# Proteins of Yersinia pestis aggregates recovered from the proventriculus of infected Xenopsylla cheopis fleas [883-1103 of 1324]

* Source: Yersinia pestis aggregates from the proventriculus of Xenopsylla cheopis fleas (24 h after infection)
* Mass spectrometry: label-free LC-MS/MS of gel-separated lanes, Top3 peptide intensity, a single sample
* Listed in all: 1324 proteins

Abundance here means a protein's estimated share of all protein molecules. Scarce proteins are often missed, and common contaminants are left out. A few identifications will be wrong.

gene_or_accession,accession,name,organism,amount (ppm)
elb2,A0A5P8YJV1,Glyoxalase,Yersinia pestis,80
rlmI,Q7CHM1,Ribosomal RNA large subunit methyltransferase I,Yersinia pestis,80
NOV46285.1,NOV46285.1,putative 40s ribosomal protein s2,Xenopsylla cheopis,80
murE,Q8ZIF4,"UDP-N-acetylmuramoyl-L-alanyl-D-glutamate--2,6-diaminopimelate ligase",Yersinia pestis,80
lnt,Q8D124,Apolipoprotein N-acyltransferase,Yersinia pestis,79
NOV44940.1,NOV44940.1,putative fumarase,Xenopsylla cheopis,79
rapZ,Q8ZB41,RNase adapter protein RapZ,Yersinia pestis,79
NOV47503.1,NOV47503.1,putative 60s ribosomal protein l5,Xenopsylla cheopis,79
wecB,Q8ZAE3,UDP-N-acetylglucosamine 2-epimerase,Yersinia pestis,79
antO,A0A5P8YKC1,Transcriptional activator protein NhaR,Yersinia pestis,79
ybtQ,Q9Z375,Inner membrane ABC-transporter YbtQ,Yersinia pestis,79
groES,Q8ZIY4,Co-chaperonin GroES,Yersinia pestis,78
YPO0363,A0A5P8YBL8,Putative membrane transport protein,Yersinia pestis,78
YPO1526,A0A2U2GVV5,Putative exported protein,Yersinia pestis,78
YPO1945,Q9ZC55,Putative membrane protein,Yersinia pestis,78
NOV46119.1,NOV46119.1,"putative conserved secreted protein precursor, partial",Xenopsylla cheopis,77
YPO2383,A0A5P8YH48,Glutaredoxin,Yersinia pestis,77
NOV51095.1,NOV51095.1,putative phosphoserine phosphatase,Xenopsylla cheopis,77
NOV50827.1,NOV50827.1,putative chitinase,Xenopsylla cheopis,77
pldB,A0A5P8YB15,Putative lysophospholipase,Yersinia pestis,77
cutF,A0A384KHP8,Putative copper homeostasis lipoprotein,Yersinia pestis,76
hpr,A0A3N4AYP8,"PTS system, phosphocarrier protein",Yersinia pestis,76
rsmA,Q8ZIK5,Ribosomal RNA small subunit methyltransferase A,Yersinia pestis,76
rbfA,Q8ZBC3,Ribosome-binding factor A,Yersinia pestis,76
ubiE,Q8D1I3,Ubiquinone/menaquinone biosynthesis C-methyltransferase UbiE,Yersinia pestis,76
wecF,Q8ZAF0,TDP-N-acetylfucosamine:lipid II N-acetylfucosaminyltransferase,Yersinia pestis,76
NOV49542.1,NOV49542.1,putative prohibitin-like protein,Xenopsylla cheopis,76
YPO0451,A0A3N4BBN7,Putative cation-transporting P-type ATPase,Yersinia pestis,75
YPO2855,A0A3N4AZ36,Putative protease,Yersinia pestis,75
NOV45515.1,NOV45515.1,putative glucose dehydrogenase fad quinone-like isoform x2,Xenopsylla cheopis,75
ispF,Q8ZBP7,"2-C-methyl-D-erythritol 2,4-cyclodiphosphate synthase",Yersinia pestis,75
NOV47688.1,NOV47688.1,putative ribosomal protein s7e,Xenopsylla cheopis,75
creA,A0A380PJW7,Putative exported protein,Yersinia pestis,75
hemY,A0A3N4BB07,Putative protoheme IX biogenesis protein,Yersinia pestis,75
crl,Q7CK59,Sigma factor-binding protein Crl,Yersinia pestis,75
YPO2199,Q8ZEH4,UPF0259 membrane protein YPO2199/y2042/YP_1997,Yersinia pestis,74
NOV49076.1,NOV49076.1,"putative dna/rna non-specific endonuclease, partial",Xenopsylla cheopis,74
NOV45185.1,NOV45185.1,putative globin,Xenopsylla cheopis,74
mgtB,A0A380PKR8,"Magnesium-transporting ATPase, P-type 1",Yersinia pestis,74
NOV50070.1,NOV50070.1,putative translocon-associated protein,Xenopsylla cheopis,74
NOV50866.1,NOV50866.1,putative trypsin-like serine protease,Xenopsylla cheopis,74
NOV50500.1,NOV50500.1,putative platelet endothelial aggregation receptor 1-like isoform x2,Xenopsylla cheopis,74
NOV49028.1,NOV49028.1,putative threonine--trna ligase cytoplasmic isoform x1,Xenopsylla cheopis,73
ybtP,Q9R7V3,Lipoprotein inner membrane ABC-transporter,Yersinia pestis,73
NOV45641.1,NOV45641.1,"putative xanthine dehydrogenase, partial",Xenopsylla cheopis,73
NOV51396.1,NOV51396.1,putative m13 family peptidase,Xenopsylla cheopis,72
yfeY,A0A0H2W7F0,Putative lipoprotein,Yersinia pestis,72
pth,Q8ZEY4,Peptidyl-tRNA hydrolase,Yersinia pestis,72
NOV45868.1,NOV45868.1,"putative extracellular protein tem7, partial",Xenopsylla cheopis,72
rlpA,Q8ZDG6,Endolytic peptidoglycan transglycosylase RlpA,Yersinia pestis,72
ftsI,A0A3N4B5A3,Penicillin-binding protein 3,Yersinia pestis,71
aroC,Q8ZD41,Chorismate synthase,Yersinia pestis,71
NOV46762.1,NOV46762.1,putative ribosomal protein l26 eukaryotic,Xenopsylla cheopis,71
rlmB,Q8ZIV4,23S rRNA (guanosine-2'-O-)-methyltransferase RlmB,Yersinia pestis,71
NOV44596.1,NOV44596.1,"putative ubiquinone oxidoreductase ndufv1/51kda subunit, partial",Xenopsylla cheopis,71
NOV48892.1,NOV48892.1,putative tropomyosin,Xenopsylla cheopis,71
NOV45785.1,NOV45785.1,putative atp synthase d chain,Xenopsylla cheopis,71
trpS,Q8ZJF2,Tryptophan--tRNA ligase,Yersinia pestis,70
rhlB,Q8ZAD8,ATP-dependent RNA helicase RhlB,Yersinia pestis,70
NOV49699.1,NOV49699.1,putative gtp-binding adp-ribosylation factor-like protein arl1,Xenopsylla cheopis,70
NOV48286.1,NOV48286.1,putative nadh-ubiquinone oxidoreductase subunit ndufb10/pdsw,Xenopsylla cheopis,70
NOV49740.1,NOV49740.1,"putative 5' nucleotidase, partial",Xenopsylla cheopis,70
YPO2915,Q0WCZ2,Putative lipoprotein,Yersinia pestis,70
NOV51173.1,NOV51173.1,putative trypsin-like serine protease,Xenopsylla cheopis,70
YPO3903,A0A380PFU4,UPF0438 protein YifE,Yersinia pestis,70
creD,A0A384KZ09,Putative membrane protein,Yersinia pestis,70
purE,A0A2S9PDM1,N5-carboxyaminoimidazole ribonucleotide mutase,Yersinia pestis,69
NOV48687.1,NOV48687.1,"putative pancreatic lipase-like enzyme, partial",Xenopsylla cheopis,69
YPO3839,Q8ZAG3,UPF0261 protein YPO3839/y0391/YP_3209,Yersinia pestis,69
fadR,Q8ZEL9,Fatty acid metabolism regulator protein,Yersinia pestis,69
chlG,A0A5P8YKE2,Molybdopterin biosynthesis protein,Yersinia pestis,68
rffG,A0A5P8YB68,"dTDP-glucose 4,6-dehydratase",Yersinia pestis,68
NOV45253.1,NOV45253.1,putative 60s ribosomal protein l22,Xenopsylla cheopis,68
NOV45941.1,NOV45941.1,"putative c1-tetrahydrofolate synthase, partial",Xenopsylla cheopis,68
ychF,A0A5P8YEZ8,Uncharacterized protein,Yersinia pestis,68
NOV43900.1,NOV43900.1,putative plasma membrane glycoprotein cd36,Xenopsylla cheopis,68
bfr,A0A3N4AYG6,Bacterioferritin,Yersinia pestis,67
NOV45358.1,NOV45358.1,putative ribosomal protein s7,Xenopsylla cheopis,67
menB,A0A380PKJ0,Naphthoate synthase,Yersinia pestis,67
NOV44921.1,NOV44921.1,"putative phosphoglycerate mutase, partial",Xenopsylla cheopis,67
pss,Q0WC15,CDP-diacylglycerol--serine O-phosphatidyltransferase,Yersinia pestis,67
ybaY,A0A380PFJ1,Putative lipoprotein,Yersinia pestis,67
NOV44956.1,NOV44956.1,putative proteasome subunit,Xenopsylla cheopis,67
YPO2814,Q0WD84,Alpha/beta fold hydrolase,Yersinia pestis,67
yfiF,A0A5P8YK75,Putative tRNA/rRNA methyltransferase,Yersinia pestis,67
slt,A0A5P8YKE4,Putative soluble lytic murein transglycosylase,Yersinia pestis,67
relA,A0A380PGI3,GTP pyrophosphokinase,Yersinia pestis,66
pim,Q57285,Pesticin immunity protein,Yersinia pestis,66
YPO1632,A0A2U2H2K1,Uncharacterized protein,Yersinia pestis,66
YPO2082,A0A5P8YFG0,Putative fumarylacetoacetate hydrolase family protein,Yersinia pestis,66
rcsB,A0A2U2H434,Probable two component response regulator component B,Yersinia pestis,66
NOV49285.1,NOV49285.1,"putative cytochrome, partial",Xenopsylla cheopis,66
purM,Q8ZCX8,Phosphoribosylformylglycinamidine cyclo-ligase,Yersinia pestis,66
NOV45617.1,NOV45617.1,putative peroxiredoxin posttranslational modification,Xenopsylla cheopis,66
rlmG,Q0WJ78,Ribosomal RNA large subunit methyltransferase G,Yersinia pestis,65
gpmB,Q8ZIP0,Probable phosphoglycerate mutase GpmB,Yersinia pestis,65
NOV50130.1,NOV50130.1,putative alkaline nuclease,Xenopsylla cheopis,65
uppS,Q8ZH61,"Ditrans,polycis-undecaprenyl-diphosphate synthase ((2E,6E)-farnesyl-diphosphate specific)",Yersinia pestis,65
NOV48362.1,NOV48362.1,putative short-chain acyl-coa dehydrogenase,Xenopsylla cheopis,65
lepA,Q8ZD74,Elongation factor 4,Yersinia pestis,64
NOV47216.1,NOV47216.1,"putative 60s ribosomal protein l6 isoform x2, partial",Xenopsylla cheopis,64
NOV45034.1,NOV45034.1,putative 54s ribosomal protein l35 mitochondrial-like isoform x2,Xenopsylla cheopis,64
deoC2,Q8ZIQ4,Deoxyribose-phosphate aldolase 2,Yersinia pestis,64
NOV44965.1,NOV44965.1,putative nucleoside phosphatase,Xenopsylla cheopis,63
YPO0421,A0A380PL37,Putative multi-drug efflux protein,Yersinia pestis,63
terA,Q0WK11,Putative tellurite resistance protein,Yersinia pestis,63
NOV47039.1,NOV47039.1,putative 40s ribosomal protein sa p40/laminin receptor 1,Xenopsylla cheopis,63
NOV46272.1,NOV46272.1,putative ca2+-binding actin-bundling protein,Xenopsylla cheopis,63
NOV45459.1,NOV45459.1,"putative dolichyl-diphosphooligosaccharide--protein glycosyltransferase subunit 1, partial",Xenopsylla cheopis,63
ppnP,Q8ZC17,Pyrimidine/purine nucleoside phosphorylase,Yersinia pestis,62
YPO0033,A0A454XSV9,Possible exported protein,Yersinia pestis,62
NOV45218.1,NOV45218.1,"putative vacuolar atp synthase subunit s1, partial",Xenopsylla cheopis,62
glgB,Q8ZA75,"1,4-alpha-glucan branching enzyme GlgB",Yersinia pestis,62
efeO,Q0WFT9,Iron uptake system component EfeO,Yersinia pestis,62
cru,A0A5P8YHH3,Nucleoside permease,Yersinia pestis,62
mraY,Q8ZIF2,Phospho-N-acetylmuramoyl-pentapeptide-transferase,Yersinia pestis,62
YPO1194,A0A2S9PKV8,Putative sulfurtransferase,Yersinia pestis,62
ybiB,A0A380PKY3,Putative glycosyl transferase,Yersinia pestis,62
NOV45178.1,NOV45178.1,"putative trypsin-like serine protease, partial",Xenopsylla cheopis,62
pdxB,Q8D0U3,Erythronate-4-phosphate dehydrogenase,Yersinia pestis,61
NOV44125.1,NOV44125.1,putative aminoacylase acy1,Xenopsylla cheopis,61
nadB,Q8ZD80,L-aspartate oxidase,Yersinia pestis,61
rsmH,Q8ZIF7,Ribosomal RNA small subunit methyltransferase H,Yersinia pestis,61
YPO1273,Q0WHD7,Putative substrate-binding transport protein,Yersinia pestis,61
rfa-2,A0A3N4BAL9,Lipopolysaccharide heptosyltransferase-1,Yersinia pestis,61
gshA,Q8ZBU2,Glutamate--cysteine ligase,Yersinia pestis,61
speG,A0A5P8YIA2,Spermidine acetyltransferase,Yersinia pestis,61
NOV50031.1,NOV50031.1,putative heat shock protein 90,Xenopsylla cheopis,60
NOV45357.1,NOV45357.1,"putative translation elongation factor ef-1 gamma, partial",Xenopsylla cheopis,60
NOV44642.1,NOV44642.1,putative rho guanine nucleotide exchange factor cdep,Xenopsylla cheopis,60
tatE,Q8ZDH1,Probable Sec-independent protein translocase protein TatE,Yersinia pestis,60
ubiB,Q8ZAM1,Probable protein kinase UbiB,Yersinia pestis,60
NOV46298.1,NOV46298.1,putative mitochondrial f1f0-atp synthase subunit b/atp4,Xenopsylla cheopis,59
NOV47595.1,NOV47595.1,putative signal peptidase i,Xenopsylla cheopis,59
NOV50158.1,NOV50158.1,putative aconitase/aconitase aconitase superfamily,Xenopsylla cheopis,59
frsA,Q8D170,Esterase FrsA,Yersinia pestis,59
NOV50496.1,NOV50496.1,protein disulfide-isomerase a6,Xenopsylla cheopis,59
sdaA,A0A5P8YES8,L-serine dehydratase,Yersinia pestis,59
YPO1944,Q9ZC54,Putative membrane protein,Yersinia pestis,59
NOV50410.1,NOV50410.1,putative trypsin-like serine protease,Xenopsylla cheopis,58
NOV43909.1,NOV43909.1,"putative fumarylacetoacetase, partial",Xenopsylla cheopis,58
NOV44899.1,NOV44899.1,putative nuclear envelope protein,Xenopsylla cheopis,58
YPO4064,Q0W9W7,DM13 domain-containing protein,Yersinia pestis,57
NOV44607.1,NOV44607.1,putative rna-binding protein musashi/mrna cleavage and polyadenylation factor i complex,Xenopsylla cheopis,57
udk,Q8ZFZ9,Uridine kinase,Yersinia pestis,57
YPO0448,A0A2U2H3B3,Putative lipoprotein,Yersinia pestis,57
NOV46999.1,NOV46999.1,putative microtubule-associated protein 1a isoform x2,Xenopsylla cheopis,57
xylB,A0A5P8YAI7,Xylulose kinase,Yersinia pestis,57
murA,Q8ZB56,UDP-N-acetylglucosamine 1-carboxyvinyltransferase,Yersinia pestis,57
parC,A0A380PLQ4,DNA topoisomerase (ATP-hydrolyzing),Yersinia pestis,57
NOV48716.1,NOV48716.1,"putative trypsin-like serine protease, partial",Xenopsylla cheopis,57
rplL,Q8ZAP4,Large ribosomal subunit protein bL12,Yersinia pestis,57
NOV49532.1,NOV49532.1,putative 5'-phosphoribosylglycinamide formyltransferase,Xenopsylla cheopis,57
NOV51710.1,NOV51710.1,putative adenine deaminase/adenosine deaminase,Xenopsylla cheopis,56
NOV49596.1,NOV49596.1,putative 2-oxoglutarate dehydrogenase e1 subunit,Xenopsylla cheopis,56
hflX,A0A380PK20,GTP-binding protein,Yersinia pestis,56
tesB,A0A3N4BCC7,Acyl-CoA thioesterase II,Yersinia pestis,56
YPO0420,A0A380PJ57,Putative lipoprotein,Yersinia pestis,56
gcvH,Q8ZHI7,Glycine cleavage system H protein,Yersinia pestis,56
YPO2619,A0A2S9PDP4,PhoH-like protein,Yersinia pestis,56
wecG,Q8ZAF2,UDP-N-acetyl-D-mannosaminuronic acid transferase,Yersinia pestis,56
hslJ,A0A0H2W560,Putative heat shock protein,Yersinia pestis,56
hemL,Q8ZBL9,"Glutamate-1-semialdehyde 2,1-aminomutase",Yersinia pestis,56
copA,Q8ZCA7,Copper-exporting P-type ATPase,Yersinia pestis,55
ndh,A0A3N4B294,NADH dehydrogenase,Yersinia pestis,55
era,Q8ZD71,GTPase Era,Yersinia pestis,55
nfo,Q8ZGJ1,Probable endonuclease 4,Yersinia pestis,55
NOV50707.1,NOV50707.1,putative translocon-associated protein beta,Xenopsylla cheopis,55
NOV47632.1,NOV47632.1,putative bleomycin hydrolases and aminopeptidase of cysteine protease family,Xenopsylla cheopis,55
YPO1439,A0A380SAD0,Inner membrane protein YccF,Yersinia pestis,54
NOV49204.1,NOV49204.1,putative tetraspanin family,Xenopsylla cheopis,54
ibpB,Q8Z9V6,Small heat shock protein IbpB,Yersinia pestis,54
lpoB,Q7CJ14,Penicillin-binding protein activator LpoB,Yersinia pestis,54
ribB,Q8ZI56,"3,4-dihydroxy-2-butanone 4-phosphate synthase",Yersinia pestis,54
gltP,A0A5P8YE46,Putative transport protein,Yersinia pestis,53
araA,P58540,L-arabinose isomerase,Yersinia pestis,53
xth,A0A2U2H0A3,Exodeoxyribonuclease III,Yersinia pestis,53
orn,Q8ZIW9,Oligoribonuclease,Yersinia pestis,53
sbp1,A0A5P8YLJ2,Exported sulfate-binding protein,Yersinia pestis,53
dacB,A0A380PHU0,Penicillin-binding protein 4,Yersinia pestis,53
YPO1925,Q9ZC35,Putative two-component response regulator,Yersinia pestis,52
YPO0927,A0A3N4B473,Putative lipoprotein,Yersinia pestis,52
NOV45794.1,NOV45794.1,putative 40s ribosomal protein s24,Xenopsylla cheopis,52
YPO2697,Q8ZD91,GTP cyclohydrolase 1 type 2 homolog,Yersinia pestis,52
astC,Q8D0D7,Succinylornithine transaminase,Yersinia pestis,51
NOV49863.1,NOV49863.1,putative heat shock 70 kda protein cognate 5,Xenopsylla cheopis,51
visC,A0A5P8YCW9,Putative monooxygenase,Yersinia pestis,51
rluB,Q8ZEG0,Ribosomal large subunit pseudouridine synthase B,Yersinia pestis,51
ybeX,Q0WDR5,Putative membrane protein,Yersinia pestis,51
NOV43912.1,NOV43912.1,hypothetical protein,Xenopsylla cheopis,51
NOV45620.1,NOV45620.1,putative tropomyosin,Xenopsylla cheopis,51
NOV44130.1,NOV44130.1,putative adenylosuccinate lyase,Xenopsylla cheopis,51
fnr,Q8ZE82,Fumarate and nitrate reduction regulatory protein,Yersinia pestis,50
rseB,A0A2U2GWS2,Sigma E factor regulatory protein,Yersinia pestis,50
NOV48170.1,NOV48170.1,putative electron transfer flavoprotein ubiquinone oxidoreductase,Xenopsylla cheopis,50
NOV51570.1,NOV51570.1,putative cytochrome,Xenopsylla cheopis,50
NOV45837.1,NOV45837.1,putative cytochrome c1,Xenopsylla cheopis,49
msbB,A0A2S9PHC7,Lipid A biosynthesis acyltransferase,Yersinia pestis,49
NOV45219.1,NOV45219.1,putative ucrq family,Xenopsylla cheopis,49
NOV49552.1,NOV49552.1,"putative membrane protein, partial",Xenopsylla cheopis,49
fldA,A0A380PK10,Flavodoxin,Yersinia pestis,49
mltC,Q8ZHE6,Membrane-bound lytic murein transglycosylase C,Yersinia pestis,49
y1062,O68779,Mutator family transposase,Yersinia pestis,49
NOV45819.1,NOV45819.1,putative mitochondrial f1f0-atp synthase subunit delta/atp16,Xenopsylla cheopis,49
solA,P58526,N-methyl-L-tryptophan oxidase,Yersinia pestis,49
dnaA,Q8Z9U7,Chromosomal replication initiator protein DnaA,Yersinia pestis,49
YPO1997,A0A380PDB4,Putative exported protein,Yersinia pestis,49
bcp,Q0WCK4,Thioredoxin peroxidase,Yersinia pestis,49
coaA,Q8ZAN6,Pantothenate kinase,Yersinia pestis,49
YPO2406,A0A3N4BEK2,"1,4-dihydroxy-2-naphthoyl-CoA hydrolase",Yersinia pestis,48
pspA,A0A380SCJ4,Phage shock protein A,Yersinia pestis,48
YPO0153,A0A5P8YLD1,Conserved hypothetical membrane protein,Yersinia pestis,48
tmaR,Q8ZFW5,Pole-localizer protein TmaR,Yersinia pestis,48
cafA,A0A5P8YKT1,Ribonuclease G,Yersinia pestis,47
ihfB,Q8ZGB1,Integration host factor subunit beta,Yersinia pestis,47
ung,Q8ZD85,Uracil-DNA glycosylase,Yersinia pestis,47
ltaA,A0A5P8YM83,L-allo-threonine aldolase,Yersinia pestis,47
pyrE,Q8ZJP7,Orotate phosphoribosyltransferase,Yersinia pestis,47
NOV48706.1,NOV48706.1,"putative xaa-pro aminopeptidase, partial",Xenopsylla cheopis,47
YPO0856,Q7CGV5,Maltodextrin-binding protein,Yersinia pestis,47
rcsF,A0A0H2W7Q4,Putative lipoprotein,Yersinia pestis,47